FI07649p (Nepl15), Drosophila melanogaster

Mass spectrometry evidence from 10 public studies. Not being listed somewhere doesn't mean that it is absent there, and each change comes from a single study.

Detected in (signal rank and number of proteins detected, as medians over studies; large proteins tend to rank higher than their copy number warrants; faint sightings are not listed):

• female reproductive tract  #760 of 1700 (1 study)
• whole body  #1400 of 4300 (2 studies, 1200 to 1600)
• head  #1600 of 5300 (3 studies, 1500 to 1700)
• prepupa  #2000 of 6900 (1 study)
• larva  #2200 of 5100 (2 studies)

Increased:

• P. entomophila infection (16 h) vs uninfected, in dissected guts of adult female Drosophila melanogaster: 1.5-fold (n=5)
• salm knockdown vs wild type, in indirect flight muscles of adult Drosophila melanogaster: 2.5-fold (n=2)

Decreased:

• POLγ exonuclease-deficient mtDNA mutator vs tamas wild-type control, in fat body of third instar Drosophila melanogaster larvae: 3.5-fold (n=4)

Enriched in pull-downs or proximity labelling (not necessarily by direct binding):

• Golgi Mgat2-TurboID vs cytosolic V5-TurboID, in biotinylated proteins pulled down from larval hemolymph of Drosophila melanogaster expressing a biotin ligase in the fat body: quantified only in Golgi Mgat2-TurboID (n=3)

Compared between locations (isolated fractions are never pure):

• jump muscle vs flight muscle, in Drosophila melanogaster: 1.4-fold lower (n=2)